# Phosphatidylinositol glycan anchor biosynthesis class U (PIGU) in Sus scrofa [A0A4X1T4E4]

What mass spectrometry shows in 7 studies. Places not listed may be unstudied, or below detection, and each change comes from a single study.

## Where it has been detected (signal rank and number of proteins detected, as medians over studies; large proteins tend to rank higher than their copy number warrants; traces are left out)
granulosa cells | rank 1800 of 4300 (1 study)
distal colon | rank 1900 of 3200 (1 study)
pituitary gland | rank 3000 of 6400 (1 study)
longissimus dorsi muscle | rank 2900 of 5100 (1 study)
pancreatic ductal organoids | rank 4200 of 8300 (1 study)
lung | rank 4100 of 6100 (1 study)
anterior pituitary cells | rank 4300 of 6400 (1 study)